MRO11.7 (GPI-anchored adhesin-like protein), Arabidopsis thaliana

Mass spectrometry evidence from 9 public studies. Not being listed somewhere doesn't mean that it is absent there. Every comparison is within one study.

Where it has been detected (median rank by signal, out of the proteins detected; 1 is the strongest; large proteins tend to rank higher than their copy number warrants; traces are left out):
seed	rank 1800 of 7800 (1 study)
leaf	rank 1000 of 1800 (3 studies, 870 to 1200)
mature pollen	rank 1900 of 3700 (1 study)

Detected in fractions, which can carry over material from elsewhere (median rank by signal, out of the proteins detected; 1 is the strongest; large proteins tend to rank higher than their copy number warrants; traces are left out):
leaf, chloroplasts	rank 130 of 1400 (1 study)
inflorescence, nuclei-enriched extract	rank 430 of 3200 (1 study)
seed, polysomes	rank 920 of 5300 (1 study)
leaf, thylakoid membranes	rank 600 of 2000 (1 study)